# RABA2B (Ras-related protein RABA2b), Arabidopsis thaliana

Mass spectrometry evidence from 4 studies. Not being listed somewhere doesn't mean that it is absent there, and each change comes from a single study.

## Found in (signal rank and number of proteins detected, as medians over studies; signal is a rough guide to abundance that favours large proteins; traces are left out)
mature pollen — #1900 of 3700 (1 study)

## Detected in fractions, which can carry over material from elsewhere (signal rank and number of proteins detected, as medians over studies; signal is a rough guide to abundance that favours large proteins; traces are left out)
pollen, mitochondria — #140 of 880 (1 study)

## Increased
Arabidopsis thaliana plants | nitrogen starvation vs control with nitrogen, in atg5 knockout | quantified only in atg5 N starvation (n=4)

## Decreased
whole seedlings of Arabidopsis thaliana Col-0 grown 3 days in the dark | 72 h white light vs 0 h (etiolated) | 4.3x (n=3)
whole seedlings of Arabidopsis thaliana Col-0 grown 3 days in the dark | 96 h white light vs 0 h (etiolated) | 5.5x (n=3)